Title: ybaV, Uncharacterized protein YbaV, Escherichia coli

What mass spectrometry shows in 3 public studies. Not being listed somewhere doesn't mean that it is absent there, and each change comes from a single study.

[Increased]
- tsp deletion vs wild type, in Escherichia coli K-12 MG1655 cells in late stationary phase LB culture: 2x (n=3)

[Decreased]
- nitroxoline-resistant mutant M1 vs wild type, in Escherichia coli ATCC 25922 grown to early stationary phase in Mueller-Hinton broth: 2x (n=4)
- nitroxoline-resistant mutant M7 vs wild type, in Escherichia coli ATCC 25922 grown to early stationary phase in Mueller-Hinton broth: 3.1x (n=4)
- lon E240K suppressor vs rnpA49 parent, both at 30 C, in Escherichia coli K-12 MG1655 cultures: 1.7x (n=2)
- 5x rnpA49 amplification vs rnpA49 parent, both at 30 C, in Escherichia coli K-12 MG1655 cultures: 1.4x (n=2)
- 5x rnpA49 amplification vs rnpA49 parent, both at 40 C, in Escherichia coli K-12 MG1655 cultures: 2.3x (n=2)